# Probable N6-adenine methyltransferase, putative (Tb927.7.6620) in Trypanosoma brucei

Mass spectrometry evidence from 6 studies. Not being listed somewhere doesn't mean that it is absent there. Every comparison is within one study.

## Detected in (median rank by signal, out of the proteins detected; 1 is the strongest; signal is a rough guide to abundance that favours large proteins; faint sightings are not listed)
- bloodstream form: rank 1500 of 3900 (1 study)
- cultured cells: rank 1500 of 3700 (3 studies, 980 to 2500)

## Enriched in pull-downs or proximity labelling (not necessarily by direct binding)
- streptavidin pull-downs of biotinylated proteins from Trypanosoma brucei bloodstream-form cells | PABP1-TurboID pull-down vs untagged wild-type control | quantified only in PABP1 bait (n=3)
- streptavidin pull-downs from Trypanosoma brucei bloodstream forms | CARP3-BirA* proximity labelling vs control | quantified only in CARP3-BirA* (n=3)
- streptavidin pull-downs from procyclic Trypanosoma brucei cells | ALPH1-TurboID (endogenous) vs parental cells without TurboID | quantified only in ALPH1 endogenous (n=2)